## Cecal metabolites in mice mono-colonized with Anaerostipes sp. versus germ-free mice

Germ-free adult male Swiss Webster mice were colonized with a single strain of Anaerostipes, a butyrate-producing anaerobe of the Lachnospiraceae family. Cecal contents were collected nine days later and compared with those of germ-free controls. Metabolites were measured by hydrophilic-interaction LC-MS in positive mode against a library of authentic standards.

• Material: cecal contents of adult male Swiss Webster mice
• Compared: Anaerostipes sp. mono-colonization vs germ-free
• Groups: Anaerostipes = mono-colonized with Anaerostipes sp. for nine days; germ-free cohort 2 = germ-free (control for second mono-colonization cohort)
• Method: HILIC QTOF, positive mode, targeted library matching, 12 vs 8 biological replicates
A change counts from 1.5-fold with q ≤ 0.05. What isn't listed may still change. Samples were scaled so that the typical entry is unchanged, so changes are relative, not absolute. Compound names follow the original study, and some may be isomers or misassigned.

Of 84 compounds compared, 4 were higher and 1 lower in “Anaerostipes” than in “germ-free cohort 2”.

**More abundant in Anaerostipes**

| metabolite | fold change | same direction in |
| --- | --- | --- |
| N-Acetylputrescine | 6.4-fold | 12/12 |
| Adenine | 5.5-fold | 7/7 |
| Histamine | 2.2-fold | 12/12 |
| Choline | 1.6-fold | 5/5 |

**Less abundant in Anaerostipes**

| name | fold change | same direction in |
| --- | --- | --- |
| Glucosamine | 23-fold | 12/12 |

A handful of compounds pass the test. N-acetylputrescine, adenine, histamine and choline are higher with the bacterium, and glucosamine is lower. Butyrate, the main product of Anaerostipes, is not covered by this positive-mode method.